Triticum aestivum CAMPLR22A2D_LOCUS2587 (alanine transaminase)

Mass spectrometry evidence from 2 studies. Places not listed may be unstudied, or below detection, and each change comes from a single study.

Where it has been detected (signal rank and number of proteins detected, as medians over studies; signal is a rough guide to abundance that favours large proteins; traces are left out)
leaf | #15 of 4100 (1 study)
sourdough (microbial community with Triticum aestivum) | #910 of 2500 (1 study)
sourdough bread (microbial community with Triticum aestivum) | #1100 of 1800 (1 study)